## Trypanosoma cruzi Carbonic anhydrase-like protein (TCDM_04595)

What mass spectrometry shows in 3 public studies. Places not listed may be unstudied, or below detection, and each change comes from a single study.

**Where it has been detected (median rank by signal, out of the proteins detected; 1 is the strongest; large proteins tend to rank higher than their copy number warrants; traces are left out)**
• cultured cells (Trypanosoma cruzi with Rattus norvegicus) | rank 370 of 3100 (1 study)
• cultured cells | rank 620 of 3200 (3 studies, 600 to 1000)
• cultured cells | rank 720 of 1900 (1 study)

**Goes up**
• metacyclic trypomastigotes vs epimastigotes, in Trypanosoma cruzi Sylvio X10 metacyclic trypomastigotes purified from culture vs Trypanosoma cruzi Sylvio X10 epimastigotes from axenic culture: 1.6x (n=4)
• amastigotes vs epimastigotes, in Trypanosoma cruzi Sylvio X10 amastigotes purified from infected H9-C2 cardiomyocyte cultures vs Trypanosoma cruzi Sylvio X10 epimastigotes from axenic culture: 1.6x (n=4)